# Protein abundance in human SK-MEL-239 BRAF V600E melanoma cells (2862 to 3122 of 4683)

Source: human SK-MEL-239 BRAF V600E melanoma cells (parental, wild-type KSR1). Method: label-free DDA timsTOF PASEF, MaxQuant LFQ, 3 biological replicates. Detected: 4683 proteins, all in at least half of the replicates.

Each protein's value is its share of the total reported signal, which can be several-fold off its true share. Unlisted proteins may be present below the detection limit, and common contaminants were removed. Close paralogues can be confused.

| Rank | Gene name | Name | Amount (ppm) |
| --- | --- | --- | --- |
| 2862 | AKAP12 | A-kinase anchor protein 12 | 45 |
| 2863 | HGH1 | Protein HGH1 homolog | 45 |
| 2864 | ZNF593 | Zinc finger protein 593 | 44 |
| 2865 | TRPV2 | Transient receptor potential cation channel subfamily V member 2 | 44 |
| 2866 | INPP4B | Inositol polyphosphate 4-phosphatase type II | 44 |
| 2867 | FNDC3A | Fibronectin type-III domain-containing protein 3A | 44 |
| 2868 | ATP6AP2 | Renin receptor | 44 |
| 2869 | MRPL51 | Large ribosomal subunit protein mL51 | 44 |
| 2870 | COA4 | Cytochrome c oxidase assembly factor 4 homolog, mitochondrial | 44 |
| 2871 | SCYL1 | N-terminal kinase-like protein | 44 |
| 2872 | NCAPG2 | Condensin-2 complex subunit G2 | 44 |
| 2873 | PANK4 | 4'-phosphopantetheine phosphatase | 44 |
| 2874 | RNASEH2A | Ribonuclease H2 subunit A | 44 |
| 2875 | NCAPD3 | Condensin-2 complex subunit D3 | 44 |
| 2876 | LSM14A | Protein LSM14 homolog A | 44 |
| 2877 | COMMD2 | COMM domain-containing protein 2 | 44 |
| 2878 | CDK5RAP3 | CDK5 regulatory subunit-associated protein 3 | 44 |
| 2879 | NOB1 | RNA-binding protein NOB1 | 44 |
| 2880 | NELFB | Negative elongation factor B | 44 |
| 2881 | CTBP1 | C-terminal-binding protein 1 | 44 |
| 2882 | NLE1 | Notchless protein homolog 1 | 44 |
| 2883 | COX7A2L | Cytochrome c oxidase subunit 7A2-like, mitochondrial | 44 |
| 2884 | SMAD5 | Mothers against decapentaplegic homolog 5 | 44 |
| 2885 | ATP5MK | ATP synthase F(0) complex subunit k, mitochondrial | 44 |
| 2886 | LARP7 | La-related protein 7 | 44 |
| 2887 | CPVL | Probable serine carboxypeptidase CPVL | 44 |
| 2888 | BRK1 | Protein BRICK1 | 44 |
| 2889 | C19orf25 | UPF0449 protein C19orf25 | 44 |
| 2890 | SEC16A | Protein transport protein Sec16A | 44 |
| 2891 | ZFPL1 | Zinc finger protein-like 1 | 44 |
| 2892 | YARS2 | Tyrosine--tRNA ligase, mitochondrial | 43 |
| 2893 | EXOSC6 | Exosome complex component MTR3 | 43 |
| 2894 | ERCC6L | DNA excision repair protein ERCC-6-like | 43 |
| 2895 | SMG8 | Nonsense-mediated mRNA decay factor SMG8 | 43 |
| 2896 | PAIP1 | Polyadenylate-binding protein-interacting protein 1 | 43 |
| 2897 | EXOSC1 | Exosome complex component CSL4 | 43 |
| 2898 | POP7 | Ribonuclease P protein subunit p20 | 43 |
| 2899 | KTI12 | Protein KTI12 homolog | 43 |
| 2900 | MEPCE | 7SK snRNA methylphosphate capping enzyme | 43 |
| 2901 | FNBP1L | Formin-binding protein 1-like | 43 |
| 2902 | BCKDHA | 2-oxoisovalerate dehydrogenase subunit alpha, mitochondrial | 43 |
| 2903 | NKRF | NF-kappa-B-repressing factor | 43 |
| 2904 | SARS2 | Serine--tRNA ligase, mitochondrial | 43 |
| 2905 | UQCC2 | Ubiquinol-cytochrome c reductase complex assembly factor 2 | 43 |
| 2906 | PPM1A | Protein phosphatase 1A | 43 |
| 2907 | LIN7C | Protein lin-7 homolog C | 43 |
| 2908 | EXOSC8 | Exosome complex component RRP43 | 43 |
| 2909 | HDDC2 | 5'-deoxynucleotidase HDDC2 | 43 |
| 2910 | PDRG1 | p53 and DNA damage-regulated protein 1 | 43 |
| 2911 | TTC1 | Tetratricopeptide repeat protein 1 | 43 |
| 2912 | CHMP3 | Charged multivesicular body protein 3 | 43 |
| 2913 | INTS14 | Integrator complex subunit 14 | 43 |
| 2914 | BICD2 | Protein bicaudal D homolog 2 | 42 |
| 2915 | SDAD1 | Protein SDA1 homolog | 42 |
| 2916 | GOLGA2 | Golgin subfamily A member 2 | 42 |
| 2917 | TM9SF3 | Transmembrane 9 superfamily member 3 | 42 |
| 2918 | MTOR | Serine/threonine-protein kinase mTOR | 42 |
| 2919 | LSM6 | U6 snRNA-associated Sm-like protein LSm6 | 42 |
| 2920 | DES | Desmin | 42 |
| 2921 | FCRLA | Fc receptor-like A | 42 |
| 2922 | SHTN1 | Shootin-1 | 42 |
| 2923 | MYO9B | Unconventional myosin-IXb | 42 |
| 2924 | CCNH | Cyclin-H | 42 |
| 2925 | IQGAP3 | Ras GTPase-activating-like protein IQGAP3 | 42 |
| 2926 | PDLIM7 | PDZ and LIM domain protein 7 | 42 |
| 2927 | SPG21 | Maspardin | 42 |
| 2928 | SRR | Serine racemase | 42 |
| 2929 | ATP5ME | ATP synthase F(0) complex subunit e, mitochondrial | 42 |
| 2930 | PHAX | Phosphorylated adapter RNA export protein | 42 |
| 2931 | TNKS1BP1 | 182 kDa tankyrase-1-binding protein | 42 |
| 2932 | MAN1B1 | Endoplasmic reticulum mannosyl-oligosaccharide 1,2-alpha-mannosidase | 42 |
| 2933 | ALKBH5 | RNA demethylase ALKBH5 | 42 |
| 2934 | FARS2 | Phenylalanine--tRNA ligase, mitochondrial | 42 |
| 2935 | HMGCL | Hydroxymethylglutaryl-CoA lyase, mitochondrial | 42 |
| 2936 | GSTM4/GSTM1 | Glutathione S-transferase Mu 4 | 42 |
| 2937 | ITPK1 | Inositol-tetrakisphosphate 1-kinase | 42 |
| 2938 | NDUFS7 | NADH dehydrogenase [ubiquinone] iron-sulfur protein 7, mitochondrial | 42 |
| 2939 | USF2 | Upstream stimulatory factor 2 | 42 |
| 2940 | MTG1 | Mitochondrial ribosome-associated GTPase 1 | 42 |
| 2941 | GPX8 | Probable glutathione peroxidase 8 | 42 |
| 2942 | LPGAT1 | Acyl-CoA:lysophosphatidylglycerol acyltransferase 1 | 42 |
| 2943 | PRIM2 | DNA primase large subunit | 42 |
| 2944 | PEF1 | Peflin | 42 |
| 2945 | SH3BP4 | SH3 domain-binding protein 4 | 42 |
| 2946 | QPCT | Glutaminyl-peptide cyclotransferase | 42 |
| 2947 | DNAJC9 | DnaJ homolog subfamily C member 9 | 42 |
| 2948 | SLC12A2 | Solute carrier family 12 member 2 | 42 |
| 2949 | MRPL49 | Large ribosomal subunit protein mL49 | 42 |
| 2950 | TCAF1 | TRPM8 channel-associated factor 1 | 42 |
| 2951 | GABARAPL2 | Gamma-aminobutyric acid receptor-associated protein-like 2 | 42 |
| 2952 | BUD23 | 18S rRNA (guanine-N(7))-methyltransferase | 42 |
| 2953 | MAPK14 | Mitogen-activated protein kinase 14 | 42 |
| 2954 | DRAP1 | Dr1-associated corepressor | 41 |
| 2955 | EFL1 | Elongation factor-like GTPase 1 | 41 |
| 2956 | ATP11A | Phospholipid-transporting ATPase IH | 41 |
| 2957 | DHPS | Deoxyhypusine synthase | 41 |
| 2958 | HAGH | Hydroxyacylglutathione hydrolase, mitochondrial | 41 |
| 2959 | BCL10 | B-cell lymphoma/leukemia 10 | 41 |
| 2960 | USP4 | Ubiquitin carboxyl-terminal hydrolase 4 | 41 |
| 2961 | LEMD2 | LEM domain-containing protein 2 | 41 |
| 2962 | EIF2D | Eukaryotic translation initiation factor 2D | 41 |
| 2963 | KIF11 | Kinesin-like protein KIF11 | 41 |
| 2964 | PRPF38B | Pre-mRNA-splicing factor 38B | 41 |
| 2965 | ATP6V1F | V-type proton ATPase subunit F | 41 |
| 2966 | COQ9 | Ubiquinone biosynthesis protein COQ9, mitochondrial | 41 |
| 2967 | ANAPC7 | Anaphase-promoting complex subunit 7 | 41 |
| 2968 | IWS1 | Protein IWS1 homolog | 41 |
| 2969 | DCTN5 | Dynactin subunit 5 | 41 |
| 2970 | TMEM87A | Transmembrane protein 87A | 41 |
| 2971 | CNOT9 | CCR4-NOT transcription complex subunit 9 | 41 |
| 2972 | MARS2 | Methionine--tRNA ligase, mitochondrial | 41 |
| 2973 | ACAP2 | Arf-GAP with coiled-coil, ANK repeat and PH domain-containing protein 2 | 41 |
| 2974 | DDAH2 | Putative hydrolase DDAH2 | 41 |
| 2975 | ESS2 | Splicing factor ESS-2 homolog | 41 |
| 2976 | FNTA | Protein farnesyltransferase/geranylgeranyltransferase type-1 subunit alpha | 41 |
| 2977 | DHRS7B | Dehydrogenase/reductase SDR family member 7B | 41 |
| 2978 | SYNE1 | Nesprin-1 | 41 |
| 2979 | TMEM201 | Transmembrane protein 201 | 41 |
| 2980 | KLC4 | Kinesin light chain 4 | 41 |
| 2981 | SUPT4H1 | Transcription elongation factor SPT4 | 41 |
| 2982 | LTV1 | Protein LTV1 homolog | 41 |
| 2983 | CTDP1 | RNA polymerase II subunit A C-terminal domain phosphatase | 41 |
| 2984 | TMED2 | Transmembrane emp24 domain-containing protein 2 | 41 |
| 2985 | HS1BP3 | HCLS1-binding protein 3 | 41 |
| 2986 | SCAF11 | Protein SCAF11 | 41 |
| 2987 | NT5C3A | Cytosolic 5'-nucleotidase 3A | 41 |
| 2988 | NCEH1 | Neutral cholesterol ester hydrolase 1 | 41 |
| 2989 | ELP3 | Elongator complex protein 3 | 41 |
| 2990 | UBLCP1 | Ubiquitin-like domain-containing CTD phosphatase 1 | 41 |
| 2991 | CCZ1/CCZ1B | Vacuolar fusion protein CCZ1 homolog | 41 |
| 2992 | SPTLC1 | Serine palmitoyltransferase 1 | 41 |
| 2993 | UTP3 | Something about silencing protein 10 | 41 |
| 2994 | UBR7 | Putative E3 ubiquitin-protein ligase UBR7 | 41 |
| 2995 | PFKFB2 | 6-phosphofructo-2-kinase/fructose-2,6-bisphosphatase 2 | 41 |
| 2996 | MRPL55 | Large ribosomal subunit protein mL55 | 41 |
| 2997 | PLAA | Phospholipase A-2-activating protein | 41 |
| 2998 | MYO19 | Unconventional myosin-XIX | 40 |
| 2999 | CCDC6 | Coiled-coil domain-containing protein 6 | 40 |
| 3000 | RNF7 | RING-box protein 2 | 40 |
| 3001 | SRPK1 | SRSF protein kinase 1 | 40 |
| 3002 | ATAD2 | ATPase family AAA domain-containing protein 2 | 40 |
| 3003 | TBK1 | Serine/threonine-protein kinase TBK1 | 40 |
| 3004 | SYNJ2BP | Synaptojanin-2-binding protein | 40 |
| 3005 | UAP1 | UDP-N-acetylhexosamine pyrophosphorylase | 40 |
| 3006 | ACSF3 | Malonate--CoA ligase ACSF3, mitochondrial | 40 |
| 3007 | RENBP | N-acylglucosamine 2-epimerase | 40 |
| 3008 | SNIP1 | Smad nuclear-interacting protein 1 | 40 |
| 3009 | NFS1 | Cysteine desulfurase | 40 |
| 3010 | PDZRN3 | E3 ubiquitin-protein ligase PDZRN3 | 40 |
| 3011 | OGFR | Opioid growth factor receptor | 40 |
| 3012 | LRRFIP2 | Leucine-rich repeat flightless-interacting protein 2 | 40 |
| 3013 | PPP1R10 | Serine/threonine-protein phosphatase 1 regulatory subunit 10 | 40 |
| 3014 | AKAP1 | A-kinase anchor protein 1, mitochondrial | 40 |
| 3015 | RPIA | Ribose-5-phosphate isomerase | 40 |
| 3016 | OPTN | Optineurin | 40 |
| 3017 | AKT3 | RAC-gamma serine/threonine-protein kinase | 40 |
| 3018 | TPMT | Thiopurine S-methyltransferase | 40 |
| 3019 | GOLGA7B | Golgin subfamily A member 7B | 40 |
| 3020 | SETD3 | Actin-histidine N-methyltransferase | 40 |
| 3021 | SPR | Sepiapterin reductase | 40 |
| 3022 | ASF1B | Histone chaperone ASF1B | 40 |
| 3023 | ZNF638 | Zinc finger protein 638 | 40 |
| 3024 | CRLF3 | Cytokine receptor-like factor 3 | 40 |
| 3025 | TANGO2 | Transport and Golgi organization protein 2 homolog | 40 |
| 3026 | WASF2 | Actin-binding protein WASF2 | 40 |
| 3027 | COMMD8 | COMM domain-containing protein 8 | 40 |
| 3028 | CUL4B | Cullin-4B | 40 |
| 3029 | DCAF7 | DDB1- and CUL4-associated factor 7 | 40 |
| 3030 | POLD2 | DNA polymerase delta subunit 2 | 40 |
| 3031 | FAM98A | Protein FAM98A | 40 |
| 3032 | GOSR1 | Golgi SNAP receptor complex member 1 | 39 |
| 3033 | ITGA5 | Integrin alpha-5 | 39 |
| 3034 | PRAME | Melanoma antigen preferentially expressed in tumors | 39 |
| 3035 | PLXNA1 | Plexin-A1 | 39 |
| 3036 | UBQLN2 | Ubiquilin-2 | 39 |
| 3037 | CENPH | Centromere protein H | 39 |
| 3038 | SPECC1L | Cytospin-A | 39 |
| 3039 | TMEM181 | Transmembrane protein 181 | 39 |
| 3040 | GPAT4 | Glycerol-3-phosphate acyltransferase 4 | 39 |
| 3041 | PCF11 | Pre-mRNA cleavage complex 2 protein Pcf11 | 39 |
| 3042 | TTL | Tubulin--tyrosine ligase | 39 |
| 3043 | MPHOSPH8 | M-phase phosphoprotein 8 | 39 |
| 3044 | RIPK1 | Receptor-interacting serine/threonine-protein kinase 1 | 39 |
| 3045 | EZH2 | Histone-lysine N-methyltransferase EZH2 | 39 |
| 3046 | NDUFB1 | NADH dehydrogenase [ubiquinone] 1 beta subcomplex subunit 1 | 39 |
| 3047 | MZT2A/MZT2B | Mitotic-spindle organizing protein 2A | 39 |
| 3048 | ZC3H18 | Zinc finger CCCH domain-containing protein 18 | 39 |
| 3049 | PIH1D1 | PIH1 domain-containing protein 1 | 39 |
| 3050 | CIAO2B | Cytosolic iron-sulfur assembly component 2B | 39 |
| 3051 | BNIP1 | Vesicle transport protein SEC20 | 39 |
| 3052 | DHX33 | ATP-dependent RNA helicase DHX33 | 39 |
| 3053 | CHMP1A | Charged multivesicular body protein 1a | 39 |
| 3054 | POM121C | Nuclear envelope pore membrane protein POM 121C | 39 |
| 3055 | SRFBP1 | Serum response factor-binding protein 1 | 39 |
| 3056 | CEP55 | Centrosomal protein of 55 kDa | 39 |
| 3057 | MAP1S | Microtubule-associated protein 1S | 39 |
| 3058 | TOMM5 | Mitochondrial import receptor subunit TOM5 homolog | 39 |
| 3059 | PCID2 | PCI domain-containing protein 2 | 39 |
| 3060 | LARS2 | Leucine--tRNA ligase, mitochondrial | 39 |
| 3061 | SOD2 | Superoxide dismutase [Mn], mitochondrial | 39 |
| 3062 | PPP1R9B | Neurabin-2 | 39 |
| 3063 | C1orf198 | Uncharacterized protein C1orf198 | 39 |
| 3064 | WDR46 | WD repeat-containing protein 46 | 39 |
| 3065 | CHMP4A | Charged multivesicular body protein 4a | 39 |
| 3066 | FAM114A2 | Protein FAM114A2 | 39 |
| 3067 | PPP2R5E | Serine/threonine-protein phosphatase 2A 56 kDa regulatory subunit epsilon isoform | 39 |
| 3068 | GTF3C1 | General transcription factor 3C polypeptide 1 | 39 |
| 3069 | GRK2 | Beta-adrenergic receptor kinase 1 | 39 |
| 3070 | MECR | Enoyl-[acyl-carrier-protein] reductase, mitochondrial | 39 |
| 3071 | XPOT | Exportin-T | 39 |
| 3072 | WDR55 | WD repeat-containing protein 55 | 39 |
| 3073 | NUDCD1 | NudC domain-containing protein 1 | 39 |
| 3074 | GEMIN7 | Gem-associated protein 7 | 39 |
| 3075 | ZC3HC1 | Zinc finger C3HC-type protein 1 | 39 |
| 3076 | PAXBP1 | PAX3- and PAX7-binding protein 1 | 39 |
| 3077 | YPEL5 | Protein yippee-like 5 | 39 |
| 3078 | MCRIP2 | MAPK regulated corepressor interacting protein 2 | 38 |
| 3079 | FHL2 | Four and a half LIM domains protein 2 | 38 |
| 3080 | MRPL21 | Large ribosomal subunit protein bL21m | 38 |
| 3081 | BOD1L1 | Biorientation of chromosomes in cell division protein 1-like 1 | 38 |
| 3082 | PI4K2A | Phosphatidylinositol 4-kinase type 2-alpha | 38 |
| 3083 | GOLGA5 | Golgin subfamily A member 5 | 38 |
| 3084 | DICER1 | Endoribonuclease Dicer | 38 |
| 3085 | POLR1D | DNA-directed RNA polymerases I and III subunit RPAC2 | 38 |
| 3086 | NAA40 | N-alpha-acetyltransferase 40 | 38 |
| 3087 | RBM15 | RNA-binding protein 15 | 38 |
| 3088 | PPP4R2 | Serine/threonine-protein phosphatase 4 regulatory subunit 2 | 38 |
| 3089 | SUGP2 | SURP and G-patch domain-containing protein 2 | 38 |
| 3090 | VAMP7 | Vesicle-associated membrane protein 7 | 38 |
| 3091 | RRAGA/RRAGB | Ras-related GTP-binding protein A | 38 |
| 3092 | COASY | Bifunctional coenzyme A synthase | 38 |
| 3093 | MAIP1 | m-AAA protease-interacting protein 1, mitochondrial | 38 |
| 3094 | CC2D1B | Coiled-coil and C2 domain-containing protein 1B | 38 |
| 3095 | STXBP2 | Syntaxin-binding protein 2 | 38 |
| 3096 | ADGRG1 | Adhesion G-protein coupled receptor G1 | 38 |
| 3097 | NCK2 | Cytoplasmic protein NCK2 | 38 |
| 3098 | NOP9 | Nucleolar protein 9 | 38 |
| 3099 | LRBA | Lipopolysaccharide-responsive and beige-like anchor protein | 38 |
| 3100 | LAMB1 | Laminin subunit beta-1 | 38 |
| 3101 | SERPINB6 | Serpin B6 | 38 |
| 3102 | SGTB | Small glutamine-rich tetratricopeptide repeat-containing protein beta | 38 |
| 3103 | USP16 | Ubiquitin carboxyl-terminal hydrolase 16 | 38 |
| 3104 | KIF3C | Kinesin-like protein KIF3C | 38 |
| 3105 | ANKRD39 | Ankyrin repeat domain-containing protein 39 | 38 |
| 3106 | GOLPH3 | Golgi phosphoprotein 3 | 38 |
| 3107 | MED4 | Mediator of RNA polymerase II transcription subunit 4 | 38 |
| 3108 | GNB4 | Guanine nucleotide-binding protein subunit beta-4 | 38 |
| 3109 | THUMPD1 | THUMP domain-containing protein 1 | 38 |
| 3110 | IMP3 | U3 small nucleolar ribonucleoprotein protein IMP3 | 38 |
| 3111 | MRPL28 | Large ribosomal subunit protein bL28m | 38 |
| 3112 | CPSF4 | Cleavage and polyadenylation specificity factor subunit 4 | 38 |
| 3113 | ARMC10 | Armadillo repeat-containing protein 10 | 38 |
| 3114 | PPP1R2/PPP1R2B | Protein phosphatase inhibitor 2 | 38 |
| 3115 | FLCN | Folliculin | 38 |
| 3116 | RFTN1 | Raftlin | 37 |
| 3117 | TBCD | Tubulin-specific chaperone D | 37 |
| 3118 | ARSA | Arylsulfatase A | 37 |
| 3119 | PPAT | Amidophosphoribosyltransferase | 37 |
| 3120 | FYN | Tyrosine-protein kinase Fyn | 37 |
| 3121 | OSTM1 | Osteopetrosis-associated transmembrane protein 1 | 37 |
| 3122 | CDK12 | Cyclin-dependent kinase 12 | 37 |